== Bordetella pertussis BP0533 (Probable transcriptional regulator) ==

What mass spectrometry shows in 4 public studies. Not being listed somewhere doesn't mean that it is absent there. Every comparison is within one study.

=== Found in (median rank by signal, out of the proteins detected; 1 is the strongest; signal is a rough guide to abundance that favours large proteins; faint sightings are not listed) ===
- cultured cells — no. 1000 of 1500 (3 studies, 480 to 1100)

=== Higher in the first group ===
- hfq deletion vs wild type, both in iron-replete medium [Bordetella pertussis Tohama I cultured in Steiner-Scholte medium]: quantified only in hfq mutant iron-replete (n=4)
- hfq deletion vs wild type, both in iron-depleted medium [Bordetella pertussis Tohama I cultured in Steiner-Scholte medium]: 1.8-fold (n=4)
- iron-depleted vs iron-replete medium, hfq mutant [Bordetella pertussis Tohama I cultured in Steiner-Scholte medium]: 1.6-fold (n=4)

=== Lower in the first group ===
- 50 mM MgSO4 modulating conditions vs non-modulating conditions, in wild type [Bordetella pertussis Tohama I cells grown in Stainer-Scholte medium]: 1.5-fold (n=5)